Elmod1 (ELMO domain containing 1) in Rattus norvegicus

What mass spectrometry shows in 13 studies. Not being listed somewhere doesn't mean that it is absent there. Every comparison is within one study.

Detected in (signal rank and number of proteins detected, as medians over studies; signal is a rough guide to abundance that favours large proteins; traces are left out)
  hippocampus — no. 1600 of 8000 (3 studies, 1600 to 3700)
  spinal cord — no. 2200 of 7100 (1 study)
  brain — no. 2400 of 6100 (2 studies, 1700 to 3100)
  medial amygdala — no. 2300 of 4500 (1 study)
  cortical neurons — no. 2400 of 4700 (1 study)
  medial prefrontal cortex — no. 2600 of 4500 (1 study)
  frontal cortex — no. 3500 of 5800 (2 studies, 2700 to 4300)

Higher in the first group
  spontaneously hypertensive vs Wistar Kyoto rats, both 30 weeks old [frontal cortex of 30-week-old rats]: 1.6x (n=4)

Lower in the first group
  cryoapplication spinal cord injury site vs intact (15 h) [spinal cord of adult Sprague-Dawley rats]: 1.9x (n=2)

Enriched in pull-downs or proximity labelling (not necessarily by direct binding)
  Lys63-ubiquitin pull-down vs control pull-down [pull-downs from primary rat cortical neuron cultures]: 3.8x (n=3)

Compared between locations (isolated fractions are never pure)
  synaptic vesicle fraction vs synaptosome fraction [Rattus norvegicus brain]: 2.7x higher (n=3)